# Glycine max psbB (Photosystem II CP47 reaction center protein)

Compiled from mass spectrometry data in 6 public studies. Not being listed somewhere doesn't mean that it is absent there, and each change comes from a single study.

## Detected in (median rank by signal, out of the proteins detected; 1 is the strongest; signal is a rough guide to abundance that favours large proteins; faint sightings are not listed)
leaf — no. 38 of 1800 (4 studies, 11 to 57)
leaf (Glycine max with Tetranychus urticae) — no. 95 of 840 (1 study)
root — no. 780 of 5500 (1 study)
seed — no. 1900 of 3500 (1 study)

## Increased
leaves of soybean plants (Glycine max); Tetranychus urticae infestation (21 days) vs not infested: 8.9× (n=3)